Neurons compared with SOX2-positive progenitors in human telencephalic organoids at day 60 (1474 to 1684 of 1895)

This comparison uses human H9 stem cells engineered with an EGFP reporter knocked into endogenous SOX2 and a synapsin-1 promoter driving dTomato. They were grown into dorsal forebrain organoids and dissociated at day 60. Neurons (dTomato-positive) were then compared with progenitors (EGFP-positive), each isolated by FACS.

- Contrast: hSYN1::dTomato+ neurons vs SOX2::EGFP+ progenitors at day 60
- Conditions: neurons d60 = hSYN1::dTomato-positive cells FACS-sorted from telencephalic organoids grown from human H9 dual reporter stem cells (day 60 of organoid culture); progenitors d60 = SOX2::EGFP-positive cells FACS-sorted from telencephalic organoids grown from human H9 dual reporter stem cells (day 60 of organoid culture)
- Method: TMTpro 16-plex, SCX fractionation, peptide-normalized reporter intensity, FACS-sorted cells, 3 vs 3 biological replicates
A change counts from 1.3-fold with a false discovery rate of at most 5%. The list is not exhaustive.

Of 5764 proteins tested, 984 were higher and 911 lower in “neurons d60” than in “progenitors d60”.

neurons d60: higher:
- Beta-adrenergic receptor kinase 1 (GRK2) | 1.4×, 3/3 agree
- Ankyrin repeat and MYND domain-containing protein 2 (ANKMY2) | 1.4×, 3/3 agree
- ATP synthase F(1) complex subunit epsilon, mitochondrial (ATP5F1E) | 1.4×, 3/3 agree
- Fructosamine-3-kinase (FN3K) | 1.4×, 3/3 agree
- Spermatid perinuclear RNA-binding protein (STRBP) | 1.4×, 3/3 agree
- Dihydrolipoyllysine-residue succinyltransferase component of 2-oxoglutarate dehydrogenase complex, mitochondrial (DLST) | 1.4×, 3/3 agree
- Transcription factor BTF3 homolog 4 (BTF3L4) | 1.4×, 3/3 agree
- Acidic leucine-rich nuclear phosphoprotein 32 family member A (ANP32A) | 1.4×, 3/3 agree
- R3H domain-containing protein 1 (R3HDM1) | 1.4×, 3/3 agree
- Cytoplasmic protein NCK2 (NCK2) | 1.4×, 3/3 agree
- Actin-related protein 2/3 complex subunit 5 (ARPC5) | 1.4×, 3/3 agree
- Glia maturation factor beta (GMFB) | 1.4×, 3/3 agree
- Protein phosphatase 1A (PPM1A) | 1.4×, 3/3 agree
- Casein kinase I isoform epsilon (CSNK1E) | 1.4×, 3/3 agree
- ADP-ribose pyrophosphatase, mitochondrial (NUDT9) | 1.4×, 3/3 agree
- Phospholipid-transporting ATPase ABCA3 (ABCA3) | 1.4×, 3/3 agree
- Telomeric repeat-binding factor 2 (TERF2) | 1.4×, 3/3 agree
- DNA polymerase subunit gamma-2 (POLG2) | 1.4×, 3/3 agree
- Soluble lamin-associated protein of 75 kDa (FAM169A) | 1.4×, 3/3 agree
- CCA tRNA nucleotidyltransferase 1, mitochondrial (TRNT1) | 1.4×, 3/3 agree
- Bcl2-associated agonist of cell death (BAD) | 1.4×, 3/3 agree
- Dihydrolipoyl dehydrogenase, mitochondrial (DLD) | 1.4×, 3/3 agree
- TBC domain-containing protein kinase-like protein (TBCK) | 1.4×, 3/3 agree
- Rap guanine nucleotide exchange factor 2 (RAPGEF2) | 1.4×, 3/3 agree
- Max-like protein X (MLX) | 1.4×, 3/3 agree
- Mitochondrial intermembrane space import and assembly protein 40 (CHCHD4) | 1.4×, 3/3 agree
- Type 2 phosphatidylinositol 4,5-bisphosphate 4-phosphatase (PIP4P2) | 1.4×, 3/3 agree
- ADP-ribosylation factor-binding protein GGA1 (GGA1) | 1.4×, 3/3 agree
- ADP/ATP translocase 3 (SLC25A6) | 1.4×, 3/3 agree
- A-kinase anchor protein 1, mitochondrial (AKAP1) | 1.4×, 3/3 agree
- mRNA cap guanine-N(7) methyltransferase (RNMT) | 1.4×, 3/3 agree
- Cytosolic carboxypeptidase 1 (AGTPBP1) | 1.4×, 3/3 agree
- Armadillo repeat-containing X-linked protein 1 (ARMCX1) | 1.4×, 3/3 agree
- Pyridoxal-dependent decarboxylase domain-containing protein 1 (PDXDC1) | 1.4×, 3/3 agree
- F-box only protein 6 (FBXO6) | 1.4×, 3/3 agree
- RISC-loading complex subunit TARBP2 (TARBP2) | 1.4×, 3/3 agree
- Dynactin subunit 6 (DCTN6) | 1.4×, 3/3 agree
- Guided entry of tail-anchored proteins factor CAMLG (CAMLG) | 1.4×, 3/3 agree
- Coiled-coil domain-containing protein 91 (CCDC91) | 1.4×, 3/3 agree
- NAD(P)H oxidoreductase RTN4IP1, mitochondrial (RTN4IP1) | 1.4×, 3/3 agree
- Ceramide synthase 1 (CERS1) | 1.4×, 3/3 agree
- Unconventional myosin-XVIIIa (MYO18A) | 1.4×, 3/3 agree
- WD repeat-containing protein 37 (WDR37) | 1.4×, 3/3 agree
- T-complex protein 1 subunit alpha (TCP1) | 1.4×, 3/3 agree
- Calcium uniporter protein, mitochondrial (MCU) | 1.4×, 3/3 agree
- GRIP1-associated protein 1 (GRIPAP1) | 1.4×, 3/3 agree
- Calcium/calmodulin-dependent protein kinase kinase 1 (CAMKK1) | 1.4×, 3/3 agree
- Ras-related protein Rab-3D (RAB3D) | 1.4×, 3/3 agree
- Citrate synthase, mitochondrial (CS) | 1.4×, 3/3 agree
- Voltage-dependent L-type calcium channel subunit beta-3 (CACNB3) | 1.4×, 3/3 agree
- Mitochondrial import inner membrane translocase subunit Tim9 (TIMM9) | 1.4×, 3/3 agree
- PRA1 family protein 3 (ARL6IP5) | 1.4×, 3/3 agree
- [F-actin]-monooxygenase MICAL1 (MICAL1) | 1.4×, 3/3 agree
- Mitochondrial proton/calcium exchanger protein (LETM1) | 1.4×, 3/3 agree
- Inositol polyphosphate-4-phosphatase type I A (INPP4A) | 1.4×, 3/3 agree
- DNA topoisomerase 2-beta (TOP2B) | 1.4×, 3/3 agree
- Dynactin subunit 3 (DCTN3) | 1.4×, 3/3 agree
- Aspartate aminotransferase, mitochondrial (GOT2) | 1.4×, 3/3 agree
- Mitochondrial import inner membrane translocase subunit Tim13 (TIMM13) | 1.4×, 3/3 agree
- Amyloid-beta A4 precursor protein-binding family A member 2 (APBA2) | 1.4×, 3/3 agree
- Microtubule-associated protein 1A (MAP1A) | 1.4×, 3/3 agree
- Isoleucine--tRNA ligase, mitochondrial (IARS2) | 1.4×, 3/3 agree
- Small ribosomal subunit protein uS14m (MRPS14) | 1.4×, 3/3 agree
- H(+)/Cl(-) exchange transporter 7 (CLCN7) | 1.4×, 3/3 agree
- Connector enhancer of kinase suppressor of ras 2 (CNKSR2) | 1.4×, 3/3 agree
- Mitochondrial transcription rescue factor 1 (MTRES1) | 1.4×, 3/3 agree
- Engulfment and cell motility protein 2 (ELMO2) | 1.4×, 3/3 agree
- Probable cysteine--tRNA ligase, mitochondrial (CARS2) | 1.4×, 3/3 agree
- Tubulin-folding cofactor B (TBCB) | 1.4×, 3/3 agree
- T-complex protein 1 subunit gamma (CCT3) | 1.4×, 3/3 agree
- Alpha-adducin (ADD1) | 1.4×, 3/3 agree
- Mitochondrial outer membrane protein SLC25A46 (SLC25A46) | 1.4×, 3/3 agree
- Actin-related protein 10 (ACTR10) | 1.4×, 3/3 agree
- Riboflavin kinase (RFK) | 1.4×, 3/3 agree
- Multivesicular body subunit 12B (MVB12B) | 1.4×, 3/3 agree
- GPI-N-acetylgalactosamine transferase PGAP4 (PGAP4) | 1.4×, 3/3 agree
- Actin-related protein 2/3 complex subunit 2 (ARPC2) | 1.4×, 3/3 agree
- Dynactin subunit 2 (DCTN2) | 1.4×, 3/3 agree
- Twinfilin-2 (TWF2) | 1.4×, 3/3 agree
- Protein rogdi homolog (ROGDI) | 1.4×, 3/3 agree
- Metaxin-2 (MTX2) | 1.4×, 3/3 agree
- Striatin-4 (STRN4) | 1.4×, 3/3 agree
- LYR motif-containing protein 4 (LYRM4) | 1.4×, 3/3 agree
- Cathepsin D (CTSD) | 1.4×, 3/3 agree
- Protein Dr1 (DR1) | 1.4×, 3/3 agree
- ATP-dependent RNA helicase DHX30 (DHX30) | 1.4×, 3/3 agree
- cAMP-dependent protein kinase catalytic subunit alpha (PRKACA) | 1.4×, 3/3 agree
- Thymidine kinase 2, mitochondrial (TK2) | 1.4×, 3/3 agree
- Glycosaminoglycan xylosylkinase (FAM20B) | 1.4×, 3/3 agree
- Mitochondrial import inner membrane translocase subunit Tim17-B (TIMM17B) | 1.4×, 3/3 agree
- Spindlin-1 (SPIN1) | 1.4×, 3/3 agree
- Glutathione hydrolase 7 (GGT7) | 1.4×, 3/3 agree
- Transmembrane protein 11, mitochondrial (TMEM11) | 1.4×, 3/3 agree
- Zinc finger protein 25 (ZNF25) | 1.4×, 3/3 agree
- Trans-Golgi network integral membrane protein 2 (TGOLN2) | 1.4×, 3/3 agree
- T-complex protein 1 subunit eta (CCT7) | 1.3×, 3/3 agree
- Alpha-soluble NSF attachment protein (NAPA) | 1.3×, 3/3 agree
- 3-keto-steroid reductase/17-beta-hydroxysteroid dehydrogenase 7 (HSD17B7) | 1.3×, 3/3 agree
- Derlin-1 (DERL1) | 1.3×, 3/3 agree
- DnaJ homolog subfamily B member 11 (DNAJB11) | 1.3×, 3/3 agree
- Septin-6 (SEPTIN6) | 1.3×, 3/3 agree
- E3 ubiquitin-protein ligase KCMF1 (KCMF1) | 1.3×, 3/3 agree
- Immunoglobulin-binding protein 1 (IGBP1) | 1.3×, 3/3 agree
- TBC1 domain family member 24 (TBC1D24) | 1.3×, 3/3 agree
- Plasminogen receptor (KT) (PLGRKT) | 1.3×, 3/3 agree

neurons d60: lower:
- 3-oxoacyl-[acyl-carrier-protein] reductase (CBR4) | 1.4×, 3/3 agree
- Deoxyribonuclease TATDN1 (TATDN1) | 1.4×, 3/3 agree
- Coiled-coil domain-containing protein 137 (CCDC137) | 1.4×, 3/3 agree
- Zinc finger and BTB domain-containing protein 20 (ZBTB20) | 1.4×, 3/3 agree
- Zinc finger protein 703 (ZNF703) | 1.4×, 3/3 agree
- Cytoglobin (CYGB) | 1.4×, 3/3 agree
- Protein O-mannosyl-transferase TMTC3 (TMTC3) | 1.4×, 3/3 agree
- Lanosterol 14-alpha demethylase (CYP51A1) | 1.4×, 3/3 agree
- Histone lysine demethylase PHF8 (PHF8) | 1.4×, 3/3 agree
- Unconventional myosin-Ic (MYO1C) | 1.4×, 3/3 agree
- Thymidylate kinase (DTYMK) | 1.4×, 3/3 agree
- IQ motif and SEC7 domain-containing protein 1 (IQSEC1) | 1.4×, 3/3 agree
- FERM, ARHGEF and pleckstrin domain-containing protein 1 (FARP1) | 1.4×, 3/3 agree
- Structural maintenance of chromosomes protein 3 (SMC3) | 1.4×, 3/3 agree
- RUN and FYVE domain-containing protein 1 (RUFY1) | 1.4×, 3/3 agree
- Structural maintenance of chromosomes protein 5 (SMC5) | 1.4×, 3/3 agree
- Diphosphoinositol polyphosphate phosphohydrolase 2 (NUDT4) | 1.4×, 3/3 agree
- Mothers against decapentaplegic homolog 2 (SMAD2) | 1.4×, 3/3 agree
- Adenosylhomocysteinase (AHCY) | 1.4×, 3/3 agree
- Plexin-B2 (PLXNB2) | 1.4×, 3/3 agree
- G kinase-anchoring protein 1 (GKAP1) | 1.4×, 3/3 agree
- Leucine-rich repeat flightless-interacting protein 1 (LRRFIP1) | 1.4×, 3/3 agree
- Melanoma-associated antigen D1 (MAGED1) | 1.4×, 3/3 agree
- DNA-directed RNA polymerase I subunit RPA1 (POLR1A) | 1.4×, 3/3 agree
- Acylphosphatase-2 (ACYP2) | 1.4×, 3/3 agree
- Leukocyte surface antigen CD47 (CD47) | 1.4×, 3/3 agree
- Cilia- and flagella-associated protein 298 (CFAP298) | 1.4×, 3/3 agree
- Ferritin light chain (FTL) | 1.4×, 3/3 agree
- ATP-dependent 6-phosphofructokinase, platelet type (PFKP) | 1.4×, 3/3 agree
- Sister chromatid cohesion protein PDS5 homolog A (PDS5A) | 1.4×, 3/3 agree
- Ribonucleoprotein PTB-binding 1 (RAVER1) | 1.4×, 3/3 agree
- Adenylate kinase 4, mitochondrial (AK4) | 1.4×, 3/3 agree
- Ubiquitin carboxyl-terminal hydrolase 28 (USP28) | 1.4×, 3/3 agree
- Acidic leucine-rich nuclear phosphoprotein 32 family member B (ANP32B) | 1.4×, 3/3 agree
- CDK5 regulatory subunit-associated protein 2 (CDK5RAP2) | 1.4×, 3/3 agree
- Proline and serine-rich protein 1 (PROSER1) | 1.4×, 3/3 agree
- Acyl-CoA-binding protein (DBI) | 1.4×, 3/3 agree
- FACT complex subunit SPT16 (SUPT16H) | 1.4×, 3/3 agree
- ETS-related transcription factor Elf-2 (ELF2) | 1.4×, 3/3 agree
- Transcriptional regulator Kaiso (ZBTB33) | 1.4×, 3/3 agree
- Dehydrogenase/reductase SDR family member 11 (DHRS11) | 1.4×, 3/3 agree
- Ephrin type-B receptor 2 (EPHB2) | 1.4×, 3/3 agree
- Solute carrier family 2, facilitated glucose transporter member 1 (SLC2A1) | 1.4×, 3/3 agree
- EGF-like repeat and discoidin I-like domain-containing protein 3 (EDIL3) | 1.4×, 3/3 agree
- Transcription elongation factor A protein 1 (TCEA1) | 1.4×, 3/3 agree
- Sodium/potassium-transporting ATPase subunit alpha-1 (ATP1A1) | 1.4×, 3/3 agree
- Protein KRI1 homolog (KRI1) | 1.4×, 3/3 agree
- Non-structural maintenance of chromosomes element 3 homolog (NSMCE3) | 1.4×, 3/3 agree
- E3 ubiquitin-protein ligase NEDD4-like (NEDD4L) | 1.4×, 3/3 agree
- CDK5 regulatory subunit-associated protein 3 (CDK5RAP3) | 1.4×, 3/3 agree
- Zinc finger protein 787 (ZNF787) | 1.4×, 3/3 agree
- Tetratricopeptide repeat protein 4 (TTC4) | 1.4×, 3/3 agree
- Suppressor of SWI4 1 homolog (PPAN) | 1.4×, 3/3 agree
- 4-aminobutyrate aminotransferase, mitochondrial (ABAT) | 1.4×, 3/3 agree
- Zinc finger protein 189 (ZNF189) | 1.4×, 3/3 agree
- Splicing regulator ARVCF (ARVCF) | 1.4×, 3/3 agree
- FACT complex subunit SSRP1 (SSRP1) | 1.4×, 3/3 agree
- Methylosome subunit pICln (CLNS1A) | 1.4×, 3/3 agree
- Actin-like protein 6A (ACTL6A) | 1.4×, 3/3 agree
- Ribosomal L1 domain-containing protein 1 (RSL1D1) | 1.4×, 3/3 agree
- Phospholipid hydroperoxide glutathione peroxidase GPX4 (GPX4) | 1.4×, 3/3 agree
- Protein lin-54 homolog (LIN54) | 1.4×, 3/3 agree
- GA-binding protein subunit beta-1 (GABPB1) | 1.4×, 3/3 agree
- Prostaglandin F2 receptor negative regulator (PTGFRN) | 1.4×, 3/3 agree
- Oxidation resistance protein 1 (OXR1) | 1.4×, 3/3 agree
- Acetoacetyl-CoA synthetase (AACS) | 1.4×, 3/3 agree
- Probable ATP-dependent RNA helicase DDX27 (DDX27) | 1.3×, 3/3 agree
- Ribosome biogenesis protein NOP53 (NOP53) | 1.3×, 3/3 agree
- ATP-dependent RNA helicase DDX19A (DDX19A) | 1.3×, 3/3 agree
- SH3 and PX domain-containing protein 2B (SH3PXD2B) | 1.3×, 3/3 agree
- Heat shock 70 kDa protein 14 (HSPA14) | 1.3×, 3/3 agree
- Annexin A2 (ANXA2) | 1.3×, 3/3 agree
- Gamma-tubulin complex component 3 (TUBGCP3) | 1.3×, 3/3 agree
- Sorting nexin-9 (SNX9) | 1.3×, 3/3 agree
- Protein capicua homolog (CIC) | 1.3×, 3/3 agree
- Wings apart-like protein homolog (WAPL) | 1.3×, 3/3 agree
- KRR1 small subunit processome component homolog (KRR1) | 1.3×, 3/3 agree
- Zinc finger protein 687 (ZNF687) | 1.3×, 3/3 agree
- PEST proteolytic signal-containing nuclear protein (PCNP) | 1.3×, 3/3 agree
- Arginine-glutamic acid dipeptide repeats protein (RERE) | 1.3×, 3/3 agree
- Centrosome-associated protein CEP250 (CEP250) | 1.3×, 3/3 agree
- Peptidylprolyl isomerase domain and WD repeat-containing protein 1 (PPWD1) | 1.3×, 3/3 agree
- Trifunctional purine biosynthetic protein adenosine-3 (GART) | 1.3×, 3/3 agree
- Histone-lysine N-methyltransferase 2A (KMT2A) | 1.3×, 3/3 agree
- Protein canopy homolog 4 (CNPY4) | 1.3×, 3/3 agree
- Speckle targeted PIP5K1A-regulated poly(A) polymerase (TUT1) | 1.3×, 3/3 agree
- Epithelial discoidin domain-containing receptor 1 (DDR1) | 1.3×, 3/3 agree
- Biogenesis of lysosome-related organelles complex 1 subunit 5 (BLOC1S5) | 1.3×, 3/3 agree
- Dual specificity mitogen-activated protein kinase kinase 7 (MAP2K7) | 1.3×, 3/3 agree
- Neuropilin-2 (NRP2) | 1.3×, 3/3 agree
- DNA-binding protein RFX5 (RFX5) | 1.3×, 3/3 agree
- Chromatin remodeling regulator CECR2 (CECR2) | 1.3×, 3/3 agree
- Adenylate kinase isoenzyme 6 (AK6) | 1.3×, 3/3 agree
- Protein FAM114A2 (FAM114A2) | 1.3×, 3/3 agree
- Nuclear pore complex protein Nup50 (NUP50) | 1.3×, 3/3 agree
- Intermembrane lipid transfer protein VPS13A (VPS13A) | 1.3×, 3/3 agree
- Iron-responsive element-binding protein 2 (IREB2) | 1.3×, 3/3 agree
- Ribulose-phosphate 3-epimerase (RPE) | 1.3×, 3/3 agree
- Exosome complex component MTR3 (EXOSC6) | 1.3×, 3/3 agree
- Transducin-like enhancer protein 1 (TLE1) | 1.3×, 3/3 agree
- Replication termination factor 2 (RTF2) | 1.3×, 3/3 agree
- Dolichyl-diphosphooligosaccharide--protein glycosyltransferase subunit STT3A (STT3A) | 1.3×, 3/3 agree
- L-xylulose reductase (DCXR) | 1.3×, 3/3 agree
- Protein PALS2 (PALS2) | 1.3×, 3/3 agree
- Tight junction protein 2 (TJP2) | 1.3×, 3/3 agree
- Vasodilator-stimulated phosphoprotein (VASP) | 1.3×, 3/3 agree